Pseudomonas aeruginosa nadC – Nicotinate-nucleotide pyrophosphorylase [carboxylating] [P30819]

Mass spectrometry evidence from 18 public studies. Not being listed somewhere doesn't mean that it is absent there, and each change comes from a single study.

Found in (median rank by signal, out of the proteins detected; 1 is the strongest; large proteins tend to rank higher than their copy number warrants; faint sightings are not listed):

  pellicle biofilm: #260 of 1800 (1 study)
  cultured cells: #1000 of 2800 (15 studies, middle half 780 to 1100)
  cultured cells (Pseudomonas aeruginosa with Pseudomonas phage phiKZ): #1200 of 3000 (2 studies, 1100 to 1300)
  cultured cells (Pseudomonas aeruginosa with Pseudomonas phage WCHPA-P1): #1600 of 3400 (1 study)
  intracellular in epithelial cells (Pseudomonas aeruginosa with Homo sapiens): #2400 of 4200 (1 study)

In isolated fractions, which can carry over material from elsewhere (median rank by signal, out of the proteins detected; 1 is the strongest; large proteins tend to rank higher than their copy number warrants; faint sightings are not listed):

  cultured cells, soluble fraction: #660 of 2200 (1 study)

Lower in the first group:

  carbenicillin (4 h) vs untreated 4 h control, in Pseudomonas aeruginosa clinical isolate LESB58 grown in cation-adjusted Mueller-Hinton broth: 1.9x (n=4)